# uggt1 (UDP-glucose ceramide glucosyltransferase-like 1), Danio rerio

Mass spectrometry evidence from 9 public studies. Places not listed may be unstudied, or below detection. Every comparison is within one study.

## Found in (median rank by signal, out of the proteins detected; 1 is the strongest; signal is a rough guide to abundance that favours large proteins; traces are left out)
sperm | no. 560 of 4700 (1 study)
gastrointestinal tract | no. 390 of 1700 (1 study)
gut | no. 220 of 480 (1 study)
larval trunk | no. 810 of 5700 (1 study)
liver | no. 850 of 5200 (1 study)
embryo | no. 1100 of 7700 (1 study)
atrium | no. 1100 of 5300 (1 study)
ventricle | no. 1000 of 5000 (1 study)
larva | no. 1200 of 6000 (1 study)
PAC2 cells | no. 3300 of 6400 (1 study)